pgk – Phosphoglycerate kinase, Akkermansia muciniphila

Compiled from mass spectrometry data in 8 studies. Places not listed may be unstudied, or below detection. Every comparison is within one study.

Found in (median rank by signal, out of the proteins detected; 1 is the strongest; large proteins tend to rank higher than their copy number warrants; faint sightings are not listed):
- cultured cells: rank 52 of 1400 (6 studies, 29 to 140)
- feces (Mus musculus with Bacteroides caecimuris with Akkermansia muciniphila): rank 830 of 3900 (1 study)

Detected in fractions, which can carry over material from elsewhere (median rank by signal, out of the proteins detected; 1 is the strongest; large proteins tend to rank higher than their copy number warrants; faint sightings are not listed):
- cultured cells, EV-free supernatant: rank 12 of 1000 (1 study)
- cultured cells, extracellular vesicles: rank 180 of 1600 (1 study)

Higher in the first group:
- added Akkermansia muciniphila vs Bacteroides caecimuris alone, in control mice [feces of gnotobiotic mice colonized with Bacteroides caecimuris]: 17x (n=6)
- added Akkermansia muciniphila vs Bacteroides caecimuris alone, in Hsp60-deleted mice [feces of gnotobiotic mice colonized with Bacteroides caecimuris]: 16x (n=6)

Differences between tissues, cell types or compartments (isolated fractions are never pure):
- extracellular vesicles vs EV-free supernatant [secreted fractions of Akkermansia muciniphila culture medium]: 150x lower (n=3)